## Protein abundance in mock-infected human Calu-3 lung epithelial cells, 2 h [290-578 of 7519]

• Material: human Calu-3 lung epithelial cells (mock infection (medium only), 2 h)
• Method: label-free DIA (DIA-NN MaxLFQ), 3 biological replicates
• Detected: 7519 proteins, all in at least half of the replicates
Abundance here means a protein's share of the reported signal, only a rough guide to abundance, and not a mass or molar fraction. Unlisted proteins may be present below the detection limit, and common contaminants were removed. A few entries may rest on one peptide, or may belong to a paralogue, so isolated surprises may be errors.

rank,gene_name,amount (%)
290,PTGES3,0.062
291,AK2,0.062
292,STMN1,0.062
293,PSMB2,0.061
294,SHMT2,0.061
295,SLC3A2,0.06
296,RPL10,0.06
297,RPS5,0.059
298,PSMA1,0.059
299,LRPPRC,0.059
300,COPA,0.059
301,PFN2,0.059
302,PRKCSH,0.058
303,HNRNPA0,0.058
304,YWHAH,0.058
305,ATP2A2,0.058
306,CS,0.058
307,GSN,0.057
308,HSP90AB2P,0.057
309,TCP1,0.057
310,HNRNPL,0.057
311,TBCA,0.057
312,SPTAN1,0.057
313,RUVBL2,0.056
314,DHX9,0.056
315,POLD1,0.056
316,CCT5,0.056
317,SND1,0.056
318,LMAN2,0.056
319,DDOST,0.056
320,FUS,0.056
321,IQGAP1,0.055
322,TFRC,0.055
323,CSE1L,0.055
324,PSMC3,0.055
325,PLS1,0.055
326,LMAN1,0.055
327,FH,0.054
328,RPL18A,0.054
329,RPS19,0.054
330,SRSF7,0.054
331,BANF1,0.053
332,UBE2N,0.053
333,PPP2R1A,0.053
334,CD63,0.053
335,HSD17B4,0.052
336,GDI2,0.052
337,RPL21,0.052
338,HADHB,0.052
339,CD44,0.052
340,CAPN2,0.052
341,SSR4,0.052
342,MAL2,0.052
343,HSPB1,0.052
344,PTBP1,0.052
345,TMED9,0.052
346,PCBP2,0.051
347,ACTN1,0.051
348,VAPA,0.051
349,CKAP4,0.051
350,RPS26,0.05
351,PSMA6,0.05
352,RPS13,0.05
353,PTBP2,0.05
354,RAC1,0.049
355,CACYBP,0.049
356,FKBP2,0.049
357,SLC2A1,0.049
358,UGDH,0.049
359,ARPC3,0.049
360,JUP,0.049
361,PSMA4,0.048
362,TUBA4A,0.048
363,MAPRE1,0.048
364,LGALS3BP,0.048
365,SSB,0.048
366,FAU,0.048
367,LSM3,0.048
368,NPEPPS,0.047
369,G3BP1,0.047
370,HNRNPH1,0.047
371,PHGDH,0.047
372,TXNDC17,0.047
373,HSD17B10,0.047
374,SEPTIN8,0.047
375,FUBP1,0.047
376,PSMA3,0.046
377,MARCKS,0.046
378,PSMB4,0.046
379,SERBP1,0.046
380,CTSC,0.046
381,TPM1,0.046
382,PSMA5,0.046
383,NUTF2,0.046
384,NQO1,0.046
385,RPL28,0.046
386,AKR1B10,0.046
387,DHCR24,0.046
388,ANP32B,0.045
389,ILF2,0.045
390,ILF3,0.045
391,SOD2,0.045
392,SERPINB1,0.045
393,SNRPD2,0.045
394,VAT1,0.045
395,RSL1D1,0.044
396,VPS26A,0.044
397,ALDH2,0.044
398,PRDX2,0.044
399,TXNRD1,0.044
400,RPS27,0.044
401,ACLY,0.044
402,CDV3,0.044
403,SFN,0.044
404,MSN,0.044
405,DBI,0.044
406,RAB6A,0.043
407,HMGB1,0.043
408,MAP4,0.043
409,PPA1,0.043
410,EIF2S1,0.043
411,AKR1B1,0.043
412,DDX3X,0.042
413,ERO1A,0.042
414,FLNB,0.042
415,RARS1,0.042
416,LAMP2,0.042
417,RCN1,0.042
418,SSR1,0.042
419,TOMM40,0.042
420,PSMB6,0.042
421,PSMC1,0.041
422,CAST,0.041
423,GMPS,0.041
424,NAP1L1,0.041
425,OLA1,0.041
426,PGRMC1,0.041
427,LAD1,0.041
428,HACD3,0.041
429,CDC42,0.04
430,SERPINA3,0.04
431,TOP1,0.04
432,ETF1,0.04
433,EIF4H,0.04
434,ASAH1,0.04
435,CAPZA1,0.04
436,DHCR7,0.04
437,IL18,0.04
438,CBR1,0.04
439,MYADM,0.04
440,HMGCS1,0.04
441,MAT2A,0.04
442,CAPZB,0.039
443,CAPG,0.039
444,RPN2,0.039
445,PRMT1,0.039
446,NOP58,0.039
447,RPL36,0.039
448,PCNA,0.039
449,EIF4G1,0.039
450,MGST3,0.039
451,ARF4,0.038
452,SNRPD3,0.038
453,UBE2L3,0.038
454,TXNDC12,0.038
455,MTHFD1,0.038
456,KHDRBS1,0.038
457,SRSF2,0.038
458,HEXB,0.038
459,TXNL1,0.038
460,CSTB,0.037
461,UGT1A10,0.037
462,DYNC1H1,0.037
463,SET,0.037
464,NAPA,0.037
465,EWSR1,0.037
466,SRRM2,0.037
467,CTNNA1,0.037
468,SRSF9,0.036
469,PSMC2,0.036
470,PSME2,0.036
471,DDX17,0.036
472,SQOR,0.036
473,EIF3B,0.036
474,PSMC6,0.036
475,PSMD2,0.036
476,DARS1,0.036
477,ACACA,0.036
478,HNRNPR,0.036
479,MCTS1,0.036
480,ALDH7A1,0.036
481,DDX39B,0.035
482,EIF2S2,0.035
483,NIPSNAP1,0.035
484,DBN1,0.035
485,YARS1,0.035
486,RANBP1,0.035
487,TOP2A,0.035
488,PSMB3,0.035
489,TFG,0.035
490,MIF,0.035
491,PGAM1,0.034
492,MYH14,0.034
493,EIF4A2,0.034
494,SQSTM1,0.034
495,SKP1,0.034
496,EIF4B,0.034
497,GSPT1,0.034
498,ATP5PO,0.034
499,SNRPD1,0.034
500,PSMA2,0.034
501,ECI1,0.034
502,FCRLA,0.034
503,PAICS,0.034
504,COX7A2,0.034
505,EPRS1,0.034
506,MARCKSL1,0.034
507,DDX21,0.034
508,NUDC,0.034
509,SF3B2,0.034
510,CDH1,0.033
511,HLA-A,0.033
512,LPP,0.033
513,CAPN1,0.033
514,RNPS1,0.033
515,COPB2,0.033
516,IMMT,0.033
517,EIF5A,0.033
518,HNRNPDL,0.033
519,EIF3A,0.033
520,ARPC5,0.033
521,HPRT1,0.033
522,UQCRC2,0.033
523,ANXA7,0.033
524,ADRM1,0.033
525,FKBP4,0.033
526,ACOT13,0.033
527,CPNE1,0.033
528,DLST,0.033
529,STAT1,0.033
530,APOL2,0.033
531,SH3BGRL3,0.033
532,NDUFV2,0.033
533,TOMM22,0.033
534,EIF5,0.033
535,PSMA7,0.032
536,ACADVL,0.032
537,PSMD11,0.032
538,IDH2,0.032
539,ATP5PD,0.032
540,SF3B3,0.032
541,AHSA1,0.032
542,RBM39,0.032
543,CAND1,0.032
544,SF1,0.032
545,SAR1A,0.032
546,LTA4H,0.032
547,NUCB1,0.032
548,VPS35,0.032
549,NDUFS3,0.032
550,HIBADH,0.032
551,PAFAH1B2,0.032
552,UQCRC1,0.032
553,SURF4,0.031
554,NHERF1,0.031
555,SEPTIN2,0.031
556,RAB10,0.031
557,U2AF2,0.031
558,TARS1,0.031
559,GPRC5A,0.031
560,RPS12,0.031
561,ATP5F1D,0.031
562,GFUS,0.031
563,SFXN1,0.031
564,SERPINB6,0.031
565,NAXE,0.031
566,CDC37,0.031
567,ICAM1,0.031
568,MYOF,0.031
569,KARS1,0.031
570,DHX15,0.031
571,ENSA,0.031
572,SYPL1,0.031
573,ACO2,0.03
574,C1orf232,0.03
575,DAD1,0.03
576,CTSB,0.03
577,EPB41L1,0.03
578,PGLS,0.03